## ZNF397 (Zinc finger protein 397) in Homo sapiens

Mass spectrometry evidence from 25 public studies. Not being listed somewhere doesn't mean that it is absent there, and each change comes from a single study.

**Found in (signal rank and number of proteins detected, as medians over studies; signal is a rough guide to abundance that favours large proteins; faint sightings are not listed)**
• Ishikawa cells | #3500 of 6800 (1 study)
• A549 cells (Homo sapiens with Influenza B virus) | #3500 of 5300 (1 study)
• mesenchymal stem cells | #4000 of 6300 (1 study)
• D283 Med cells | #5700 of 9600 (1 study)
• embryoid bodies | #5800 of 9500 (1 study)
• induced pluripotent stem cells | #6300 of 9600 (1 study)
• SH-SY5Y cells | #6500 of 9400 (1 study)
• HEK293 cells | #7500 of 11000 (1 study)

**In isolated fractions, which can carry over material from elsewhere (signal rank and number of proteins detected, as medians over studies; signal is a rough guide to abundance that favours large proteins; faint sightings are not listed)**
• HEK293T cells, microsomes | #520 of 5600 (1 study)

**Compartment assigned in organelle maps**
• nucleus | NCI-H1568 cells, NCI-H1975 cells, NCI-H727 cells, HEK293 cells, iNeurons
• nucleus, including nucleolus | HCC827 cells, NCI-H322 cells, U251 cells

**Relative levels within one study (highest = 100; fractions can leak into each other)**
• HCC1143 cells 100, HCC1419 cells 96, CAL-51 cells 94, HCC38 cells 90, down to MDA-MB-157 cells 47
• COG-LL-355h cells 100, MOLT-14 cells 91, REH cells 81, MHH-CALL-4 cells 80, down to CCRF-SB cells 30
• fractions of HEK293T cells: microsomes 100, SEC61b-positive ER membrane vesicles 45, whole 40

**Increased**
• 22Rv1 prostate cancer cells vs benign RWPE-1 cells, both in MEM [human 22Rv1 prostate cancer cells vs human RWPE-1 benign prostate epithelial cells]: quantified only in 22Rv1 (n=3)
• Torin vs DMSO [cultured human cells (FamC set)]: 1.4× (n=4)
• chronic heat stress 39 °C for 1 day vs 37 °C, wild type [human HEK293T cells]: 2.2× (n=3)
• LNCaP prostate cancer cells vs benign RWPE-1 cells, both in MEM [human LNCaP prostate cancer cells vs human RWPE-1 benign prostate epithelial cells]: quantified only in LNCaP (n=3)

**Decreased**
• chronic heat stress 39 °C for 4 days vs 37 °C, Hsp90β knockout [human HEK293T cells]: 2.1× (n=3)
• day 1 vs day 0 of neuronal differentiation [H9 human embryonic stem cells differentiating into induced neurons by NGN2 induction]: 1.4× (n=2)
• day 2 vs day 0 of neuronal differentiation [H9 human embryonic stem cells differentiating into induced neurons by NGN2 induction]: 1.6× (n=2)
• day 4 vs day 0 of neuronal differentiation [H9 human embryonic stem cells differentiating into induced neurons by NGN2 induction]: 1.6× (n=2)
• day 6 vs day 0 of neuronal differentiation [H9 human embryonic stem cells differentiating into induced neurons by NGN2 induction]: 1.6× (n=2); this study has 3 more such comparisons
• imatinib-resistant ImR vs parental K562, both drug-free [human K562 chronic myeloid leukemia cells and their imatinib-resistant derivative ImR]: 1.8× (n=4)
• compound T (48 h) vs DMSO [human NCI-H660 cells]: quantified only in H660 DMSO (n=3)

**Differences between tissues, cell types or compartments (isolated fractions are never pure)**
• nucleus vs cytosol, resting cells [Homo sapiens CD4+ T cells]: 18× higher (n=3)
• microsomes vs cell lysate [human HEK293T cells expressing cleavable epitope-tagged SEC61b]: 2.4× higher (n=3)

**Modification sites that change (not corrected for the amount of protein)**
• S142 phosphorylation (Q8NF99): activation for 18 h vs unstimulated [human Jurkat T cells]: 2× higher (n=3)
• S182 phosphorylation (Q8NF99): copanlisib (24 h) vs vehicle control (24 h) [human pancreatic ductal adenocarcinoma cells]: 2.6× higher (n=3)
• S182 phosphorylation (Q8NF99): copanlisib plus subasumstat (24 h) vs vehicle control (24 h) [human pancreatic ductal adenocarcinoma cells]: 2.2× higher (n=3)
• S185 phosphorylation (Q8NF99): copanlisib (24 h) vs vehicle control (24 h) [human pancreatic ductal adenocarcinoma cells]: 3.5× higher (n=3)
• S185 phosphorylation (Q8NF99): copanlisib plus subasumstat (24 h) vs vehicle control (24 h) [human pancreatic ductal adenocarcinoma cells]: 2.9× higher (n=3)
• S236 phosphorylation (Q8NF99): Salmonella infection (30 min) vs uninfected [human HCT116 cells]: 1.6× higher (n=3)
• S236 phosphorylation (Q8NF99): Salmonella infection for 2 h vs 30 min [human HCT116 cells]: 1.5× lower (n=3)
• S238 phosphorylation (Q8NF99): 10% serum (10 min) vs untreated [human BT-474 cells]: 1.5× higher (n=4)